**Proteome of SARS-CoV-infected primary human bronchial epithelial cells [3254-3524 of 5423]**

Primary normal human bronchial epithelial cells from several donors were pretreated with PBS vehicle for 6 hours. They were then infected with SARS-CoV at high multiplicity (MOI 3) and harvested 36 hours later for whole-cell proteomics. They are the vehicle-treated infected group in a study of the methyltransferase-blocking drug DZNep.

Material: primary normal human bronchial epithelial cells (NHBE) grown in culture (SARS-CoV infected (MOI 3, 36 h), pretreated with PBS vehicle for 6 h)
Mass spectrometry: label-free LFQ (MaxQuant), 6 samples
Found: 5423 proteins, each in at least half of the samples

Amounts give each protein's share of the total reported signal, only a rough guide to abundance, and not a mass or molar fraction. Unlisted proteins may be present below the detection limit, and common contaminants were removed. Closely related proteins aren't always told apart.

3254. TCAF2, TRPM8 channel-associated factor 2  12 ppm
3255. PALS1, Protein PALS1  12 ppm
3256. MRPL28, Large ribosomal subunit protein bL28m  12 ppm
3257. LBR, Delta(14)-sterol reductase LBR  12 ppm
3258. LGALS8, Galectin-8  12 ppm
3259. INHBA, Inhibin beta A chain  12 ppm
3260. AUP1, Lipid droplet-regulating VLDL assembly factor AUP1  12 ppm
3261. IDS, Iduronate 2-sulfatase  12 ppm
3262. LRCH4, Leucine-rich repeat and calponin homology domain-containing protein 4  12 ppm
3263. MRPL40, Large ribosomal subunit protein mL40  12 ppm
3264. YTHDF1, YTH domain-containing family protein 1  12 ppm
3265. CRYZL1, Quinone oxidoreductase-like protein 1  12 ppm
3266. CPSF3, Cleavage and polyadenylation specificity factor subunit 3  12 ppm
3267. ELMO3, Engulfment and cell motility protein 3  12 ppm
3268. PI4KB, Phosphatidylinositol 4-kinase beta  12 ppm
3269. TMEM106B, Transmembrane protein 106B  12 ppm
3270. MT-ND5, NADH-ubiquinone oxidoreductase chain 5  12 ppm
3271. UTP15, U3 small nucleolar RNA-associated protein 15 homolog  12 ppm
3272. VTI1A, Vesicle transport through interaction with t-SNAREs homolog 1A  12 ppm
3273. MGAT2, Alpha-1,6-mannosyl-glycoprotein 2-beta-N-acetylglucosaminyltransferase  12 ppm
3274. COG1, Conserved oligomeric Golgi complex subunit 1  12 ppm
3275. BCS1L, Mitochondrial chaperone BCS1  12 ppm
3276. PGGT1B, Geranylgeranyl transferase type-1 subunit beta  12 ppm
3277. UTP18, U3 small nucleolar RNA-associated protein 18 homolog  12 ppm
3278. XYLB, Xylulose kinase  12 ppm
3279. SPARC, SPARC  12 ppm
3280. CDC42EP4, Cdc42 effector protein 4  11 ppm
3281. EXOSC10, Exosome complex component 10  11 ppm
3282. ARHGEF17, Rho guanine nucleotide exchange factor 17  11 ppm
3283. SLC12A2, Solute carrier family 12 member 2  11 ppm
3284. TRMT61A, tRNA (adenine(58)-N(1))-methyltransferase catalytic subunit TRMT61A  11 ppm
3285. B4GALT4, Beta-1,4-galactosyltransferase 4  11 ppm
3286. PLD1, Phospholipase D1  11 ppm
3287. RBM26, RNA-binding protein 26  11 ppm
3288. TRIM56, E3 ubiquitin-protein ligase TRIM56  11 ppm
3289. NCOA5, Nuclear receptor coactivator 5  11 ppm
3290. TMED1, Transmembrane emp24 domain-containing protein 1  11 ppm
3291. TRAPPC12, Trafficking protein particle complex subunit 12  11 ppm
3292. HAT1, Histone acetyltransferase type B catalytic subunit  11 ppm
3293. LANCL2, LanC-like protein 2  11 ppm
3294. WDR48, WD repeat-containing protein 48  11 ppm
3295. PLSCR3, Phospholipid scramblase 3  11 ppm
3296. MPZL2, Myelin protein zero-like protein 2  11 ppm
3297. SLC35A4, SLC35A4 upstream open reading frame protein  11 ppm
3298. MAP2K7, Dual specificity mitogen-activated protein kinase kinase 7  11 ppm
3299. NUP188, Nucleoporin NUP188  11 ppm
3300. MRPL55, Large ribosomal subunit protein mL55  11 ppm
3301. METTL26, Methyltransferase-like 26  11 ppm
3302. NUP37, Nucleoporin Nup37  11 ppm
3303. ACP2, Lysosomal acid phosphatase  11 ppm
3304. UBE2A, Ubiquitin-conjugating enzyme E2 A  11 ppm
3305. SF3B6, Splicing factor 3B subunit 6  11 ppm
3306. RNF39, RING finger protein 39  11 ppm
3307. TRA2A, Transformer-2 protein homolog alpha  11 ppm
3308. SH2D5, SH2 domain-containing protein 5  11 ppm
3309. CDK17, Cyclin-dependent kinase 17  11 ppm
3310. SNTB2, Beta-2-syntrophin  11 ppm
3311. GSKIP, GSK3B-interacting protein  11 ppm
3312. STARD5, StAR-related lipid transfer protein 5  11 ppm
3313. ABAT, 4-aminobutyrate aminotransferase, mitochondrial  11 ppm
3314. TIMM10, Mitochondrial import inner membrane translocase subunit Tim10  11 ppm
3315. AAMP, Angio-associated migratory cell protein  11 ppm
3316. APOBEC3C/APOBEC3D, DNA dC->dU-editing enzyme APOBEC-3C  11 ppm
3317. CHMP1A, Charged multivesicular body protein 1a  11 ppm
3318. RAB43, Ras-related protein Rab-43  11 ppm
3319. GRK2, Beta-adrenergic receptor kinase 1  11 ppm
3320. ATP6AP1, V-type proton ATPase subunit S1  11 ppm
3321. RNF214, RING finger protein 214  11 ppm
3322. PTPN14, Tyrosine-protein phosphatase non-receptor type 14  11 ppm
3323. ACADM, Medium-chain specific acyl-CoA dehydrogenase, mitochondrial  11 ppm
3324. SCARB1, Scavenger receptor class B member 1  11 ppm
3325. PYCR2, Pyrroline-5-carboxylate reductase 2  11 ppm
3326. SPTLC2, Serine palmitoyltransferase 2  11 ppm
3327. EPN2, Epsin-2  11 ppm
3328. NCSTN, Nicastrin  11 ppm
3329. RRP7A, Ribosomal RNA-processing protein 7 homolog A  11 ppm
3330. LRRC57, Leucine-rich repeat-containing protein 57  11 ppm
3331. UBLCP1, Ubiquitin-like domain-containing CTD phosphatase 1  11 ppm
3332. EIF2AK4, eIF-2-alpha kinase GCN2  11 ppm
3333. MSMO1, Methylsterol monooxygenase 1  11 ppm
3334. GATAD2A, Transcriptional repressor p66-alpha  11 ppm
3335. ENDOG, Endonuclease G, mitochondrial  11 ppm
3336. RRP8, Ribosomal RNA-processing protein 8  11 ppm
3337. TTC9, Tetratricopeptide repeat protein 9A  11 ppm
3338. ALG1, Chitobiosyldiphosphodolichol beta-mannosyltransferase  11 ppm
3339. TRMT5, tRNA (guanine(37)-N(1))-methyltransferase  11 ppm
3340. ATXN10, Ataxin-10  11 ppm
3341. NDUFAF4, NADH dehydrogenase [ubiquinone] 1 alpha subcomplex assembly factor 4  11 ppm
3342. TRAF3IP2, E3 ubiquitin ligase TRAF3IP2  11 ppm
3343. MTR, Methionine synthase  11 ppm
3344. PLEKHM1, Pleckstrin homology domain-containing family M member 1  11 ppm
3345. RPUSD2, Pseudouridylate synthase RPUSD2  11 ppm
3346. TCP11L1, T-complex protein 11-like protein 1  11 ppm
3347. SDF4, 45 kDa calcium-binding protein  11 ppm
3348. MRPL2, Large ribosomal subunit protein uL2m  11 ppm
3349. DEK, Protein DEK  11 ppm
3350. HTRA2, Serine protease HTRA2, mitochondrial  11 ppm
3351. EGLN1, Egl nine homolog 1  11 ppm
3352. ZC3HAV1L, Zinc finger CCCH-type antiviral protein 1-like  11 ppm
3353. DAD1, Dolichyl-diphosphooligosaccharide--protein glycosyltransferase subunit DAD1  11 ppm
3354. TOMM34, Mitochondrial import receptor subunit TOM34  11 ppm
3355. CTDP1, RNA polymerase II subunit A C-terminal domain phosphatase  11 ppm
3356. UBE2F, NEDD8-conjugating enzyme UBE2F  11 ppm
3357. MRPL30, Large ribosomal subunit protein uL30m  11 ppm
3358. FUCA1, Tissue alpha-L-fucosidase  11 ppm
3359. RIPOR1, Rho family-interacting cell polarization regulator 1  11 ppm
3360. MMP1, Interstitial collagenase  11 ppm
3361. RABEP1, Rab GTPase-binding effector protein 1  11 ppm
3362. TRAF6, TNF receptor-associated factor 6  11 ppm
3363. XPOT, Exportin-T  11 ppm
3364. TXNRD2, Thioredoxin reductase 2, mitochondrial  11 ppm
3365. SHMT1, Serine hydroxymethyltransferase, cytosolic  11 ppm
3366. UXS1, UDP-glucuronic acid decarboxylase 1  11 ppm
3367. STRIP1, Striatin-interacting protein 1  11 ppm
3368. FHOD1, FH1/FH2 domain-containing protein 1  11 ppm
3369. PTDSS2, Phosphatidylserine synthase 2  11 ppm
3370. KPNA2, Importin subunit alpha-1  11 ppm
3371. PLA2G4A, Cytosolic phospholipase A2  11 ppm
3372. GGA3, ADP-ribosylation factor-binding protein GGA3  11 ppm
3373. HRAS, GTPase HRas  11 ppm
3374. MMUT, Methylmalonyl-CoA mutase, mitochondrial  11 ppm
3375. NMD3, 60S ribosomal export protein NMD3  11 ppm
3376. NAGA, Alpha-N-acetylgalactosaminidase  11 ppm
3377. PCDH1, Protocadherin-1  11 ppm
3378. DNAJC11, DnaJ homolog subfamily C member 11  11 ppm
3379. STAM2, Signal transducing adapter molecule 2  11 ppm
3380. VTI1B, Vesicle transport through interaction with t-SNAREs homolog 1B  11 ppm
3381. LRATD2, Protein LRATD2  11 ppm
3382. INTS3, Integrator complex subunit 3  11 ppm
3383. DPP7, Dipeptidyl peptidase 2  11 ppm
3384. TRAPPC3, Trafficking protein particle complex subunit 3  11 ppm
3385. OSBPL1A, Oxysterol-binding protein-related protein 1  11 ppm
3386. ZFYVE19, Abscission/NoCut checkpoint regulator  11 ppm
3387. CARS2, Probable cysteine--tRNA ligase, mitochondrial  11 ppm
3388. NCS1, Neuronal calcium sensor 1  11 ppm
3389. MRPL46, Large ribosomal subunit protein mL46  11 ppm
3390. PPP4R2, Serine/threonine-protein phosphatase 4 regulatory subunit 2  11 ppm
3391. PTK2B, Protein-tyrosine kinase 2-beta  11 ppm
3392. OAS3, 2'-5'-oligoadenylate synthase 3  11 ppm
3393. RALBP1, RalA-binding protein 1  11 ppm
3394. PQBP1, Polyglutamine-binding protein 1  11 ppm
3395. RPA1, Replication protein A 70 kDa DNA-binding subunit  10 ppm
3396. BLOC1S5, Biogenesis of lysosome-related organelles complex 1 subunit 5  10 ppm
3397. RBM27, RNA-binding protein 27  10 ppm
3398. AMPD2, AMP deaminase 2  10 ppm
3399. XPO4, Exportin-4  10 ppm
3400. PYCR3, Pyrroline-5-carboxylate reductase 3  10 ppm
3401. TMBIM6, Bax inhibitor 1  10 ppm
3402. SELENOW, Selenoprotein W  10 ppm
3403. MRPS27, Small ribosomal subunit protein mS27  10 ppm
3404. STXBP3, Syntaxin-binding protein 3  10 ppm
3405. BCAS2, Pre-mRNA-splicing factor SPF27  10 ppm
3406. SIRT5, NAD-dependent protein deacylase sirtuin-5, mitochondrial  10 ppm
3407. NENF, Neudesin  10 ppm
3408. DAB2IP, Disabled homolog 2-interacting protein  10 ppm
3409. TKFC, Triokinase/FMN cyclase  10 ppm
3410. UCK2, Uridine-cytidine kinase 2  10 ppm
3411. NDUFS5, NADH dehydrogenase [ubiquinone] iron-sulfur protein 5  10 ppm
3412. PTPRE, Receptor-type tyrosine-protein phosphatase epsilon  10 ppm
3413. LIG4, DNA ligase 4  10 ppm
3414. SLC25A22, Mitochondrial glutamate carrier 1  10 ppm
3415. SEMA3F, Semaphorin-3F  10 ppm
3416. SSH1, Protein phosphatase Slingshot homolog 1  10 ppm
3417. AKT2, RAC-beta serine/threonine-protein kinase  10 ppm
3418. EIF4E2, Eukaryotic translation initiation factor 4E type 2  10 ppm
3419. CA13, Carbonic anhydrase 13  10 ppm
3420. NELFA, Negative elongation factor A  10 ppm
3421. MRPS33, Small ribosomal subunit protein mS33  10 ppm
3422. PRKAB2, 5'-AMP-activated protein kinase subunit beta-2  10 ppm
3423. CRCT1, Cysteine-rich C-terminal protein 1  10 ppm
3424. PALMD, Palmdelphin  10 ppm
3425. NOTCH2, Neurogenic locus notch homolog protein 2  10 ppm
3426. SHROOM3, Protein Shroom3  10 ppm
3427. ARHGAP21, Rho GTPase-activating protein 21  10 ppm
3428. WDR91, WD repeat-containing protein 91  10 ppm
3429. STXBP5, Syntaxin-binding protein 5  10 ppm
3430. LPCAT1, Lysophosphatidylcholine acyltransferase 1  10 ppm
3431. FADD, FAS-associated death domain protein  10 ppm
3432. BCKDHA, 2-oxoisovalerate dehydrogenase subunit alpha, mitochondrial  10 ppm
3433. STK4, Serine/threonine-protein kinase 4  10 ppm
3434. SMPD4, Sphingomyelin phosphodiesterase 4  10 ppm
3435. CRYL1, Lambda-crystallin homolog  10 ppm
3436. NEBL, Nebulette  10 ppm
3437. DHPS, Deoxyhypusine synthase  10 ppm
3438. NELFB, Negative elongation factor B  10 ppm
3439. RLIG1, RNA ligase 1  10 ppm
3440. UBL5, Ubiquitin-like protein 5  10 ppm
3441. SLC44A1, Choline transporter-like protein 1  10 ppm
3442. TBC1D17, TBC1 domain family member 17  10 ppm
3443. LYN, Tyrosine-protein kinase Lyn  10 ppm
3444. ARHGAP29, Rho GTPase-activating protein 29  10 ppm
3445. EXOSC7, Exosome complex component RRP42  10 ppm
3446. PRKCD, Protein kinase C delta type  10 ppm
3447. MRPL48, Large ribosomal subunit protein mL48  10 ppm
3448. CNPY3, Protein canopy homolog 3  10 ppm
3449. ZFYVE16, Zinc finger FYVE domain-containing protein 16  10 ppm
3450. RDH10, Retinol dehydrogenase 10  10 ppm
3451. SMNDC1, Survival of motor neuron-related-splicing factor 30  10 ppm
3452. RPL7L1, Ribosomal protein uL30-like  10 ppm
3453. NUDT15, Nucleotide triphosphate diphosphatase NUDT15  10 ppm
3454. CST3, Cystatin-C  10 ppm
3455. LEO1, RNA polymerase-associated protein LEO1  9.9 ppm
3456. SAMD4B, Protein Smaug homolog 2  9.9 ppm
3457. CA12, Carbonic anhydrase 12  9.9 ppm
3458. SPG21, Maspardin  9.9 ppm
3459. ADO, 2-aminoethanethiol dioxygenase  9.9 ppm
3460. CHCHD4, Mitochondrial intermembrane space import and assembly protein 40  9.9 ppm
3461. TOMM22, Mitochondrial import receptor subunit TOM22 homolog  9.9 ppm
3462. DIP2A, Disco-interacting protein 2 homolog A  9.9 ppm
3463. VRK2, Serine/threonine-protein kinase VRK2  9.9 ppm
3464. CLSTN1, Calsyntenin-1  9.9 ppm
3465. CCZ1/CCZ1B, Vacuolar fusion protein CCZ1 homolog  9.9 ppm
3466. MYADM, Myeloid-associated differentiation marker  9.8 ppm
3467. METTL3, N(6)-adenosine-methyltransferase catalytic subunit METTL3  9.8 ppm
3468. LAS1L, Ribosomal biogenesis protein LAS1L  9.8 ppm
3469. ARHGAP27, Rho GTPase-activating protein 27  9.8 ppm
3470. MRPS24, Small ribosomal subunit protein uS3m  9.8 ppm
3471. CDC37L1, Hsp90 co-chaperone Cdc37-like 1  9.8 ppm
3472. OSBPL10, Oxysterol-binding protein-related protein 10  9.8 ppm
3473. MAN2B2, Epididymis-specific alpha-mannosidase  9.8 ppm
3474. NUDT11, Diphosphoinositol polyphosphate phosphohydrolase 3-beta  9.8 ppm
3475. ZNF766, Zinc finger protein 766  9.8 ppm
3476. LARP4B, La-related protein 4B  9.8 ppm
3477. STX6, Syntaxin-6  9.8 ppm
3478. TIMMDC1, Complex I assembly factor TIMMDC1, mitochondrial  9.8 ppm
3479. CCDC51, Mitochondrial potassium channel  9.8 ppm
3480. SYMPK, Symplekin  9.8 ppm
3481. PPP1R12C, Protein phosphatase 1 regulatory subunit 12C  9.8 ppm
3482. DDX27, Probable ATP-dependent RNA helicase DDX27  9.8 ppm
3483. AGTRAP, Type-1 angiotensin II receptor-associated protein  9.7 ppm
3484. TRAF2, TNF receptor-associated factor 2  9.7 ppm
3485. BCL9L, B-cell CLL/lymphoma 9-like protein  9.7 ppm
3486. CCDC43, Coiled-coil domain-containing protein 43  9.7 ppm
3487. STK17A, Serine/threonine-protein kinase 17A  9.7 ppm
3488. PPP2R5C, Serine/threonine-protein phosphatase 2A 56 kDa regulatory subunit gamma isoform  9.7 ppm
3489. PPIL4, Peptidyl-prolyl cis-trans isomerase-like 4  9.7 ppm
3490. BCCIP, BRCA2 and CDKN1A-interacting protein  9.7 ppm
3491. CYP27B1, 25-hydroxyvitamin D-1 alpha hydroxylase, mitochondrial  9.7 ppm
3492. MBOAT7, Membrane-bound acylglycerophosphatidylinositol O-acyltransferase MBOAT7  9.7 ppm
3493. MRPL57, Large ribosomal subunit protein mL63  9.7 ppm
3494. TMX2, Thioredoxin-related transmembrane protein 2  9.7 ppm
3495. DGAT1, Diacylglycerol O-acyltransferase 1  9.7 ppm
3496. TRIP13, Pachytene checkpoint protein 2 homolog  9.7 ppm
3497. WDR3, WD repeat-containing protein 3  9.7 ppm
3498. B3GLCT, Beta-1,3-glucosyltransferase  9.7 ppm
3499. KHNYN, Protein KHNYN  9.6 ppm
3500. AFG2A, ATPase family gene 2 protein homolog A  9.6 ppm
3501. AAGAB, Alpha- and gamma-adaptin-binding protein p34  9.6 ppm
3502. SOS1, Son of sevenless homolog 1  9.6 ppm
3503. VPS39, Vam6/Vps39-like protein  9.6 ppm
3504. CCDC186, Coiled-coil domain-containing protein 186  9.6 ppm
3505. VPS51, Vacuolar protein sorting-associated protein 51 homolog  9.6 ppm
3506. FLOT1, Flotillin-1  9.6 ppm
3507. DECR2, Peroxisomal 2,4-dienoyl-CoA reductase [(3E)-enoyl-CoA-producing]  9.6 ppm
3508. PRKAB1, 5'-AMP-activated protein kinase subunit beta-1  9.6 ppm
3509. GALK2, N-acetylgalactosamine kinase  9.6 ppm
3510. CERCAM, Inactive glycosyltransferase 25 family member 3  9.6 ppm
3511. COMMD8, COMM domain-containing protein 8  9.6 ppm
3512. CD81, CD81 antigen  9.6 ppm
3513. RAB12, Ras-related protein Rab-12  9.5 ppm
3514. RHOD, Rho-related GTP-binding protein RhoD  9.5 ppm
3515. TRAPPC1, Trafficking protein particle complex subunit 1  9.5 ppm
3516. FECH, Ferrochelatase, mitochondrial  9.5 ppm
3517. TATDN1, Deoxyribonuclease TATDN1  9.5 ppm
3518. TTC9C, Tetratricopeptide repeat protein 9C  9.5 ppm
3519. CDC34, Ubiquitin-conjugating enzyme E2 R1  9.5 ppm
3520. GPKOW, G-patch domain and KOW motifs-containing protein  9.5 ppm
3521. GAN, Gigaxonin  9.5 ppm
3522. ARAP1, Arf-GAP with Rho-GAP domain, ANK repeat and PH domain-containing protein 1  9.5 ppm
3523. AFTPH, Aftiphilin  9.5 ppm
3524. TRIM26, Tripartite motif-containing protein 26  9.5 ppm